## Os08g0320400 indole-3-glycerol-phosphate synthase in Oryza sativa

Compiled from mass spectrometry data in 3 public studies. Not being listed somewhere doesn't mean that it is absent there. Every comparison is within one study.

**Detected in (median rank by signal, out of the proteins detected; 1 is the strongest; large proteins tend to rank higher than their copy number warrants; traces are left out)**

seedling	#1800 of 4200 (1 study)
shoot (Oryza sativa with Rhizoctonia solani)	#2500 of 4300 (1 study)
shoot	#2600 of 4300 (1 study)

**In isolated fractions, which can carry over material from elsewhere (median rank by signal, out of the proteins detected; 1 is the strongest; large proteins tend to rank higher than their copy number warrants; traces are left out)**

mature grain, starch granules	#280 of 1200 (1 study)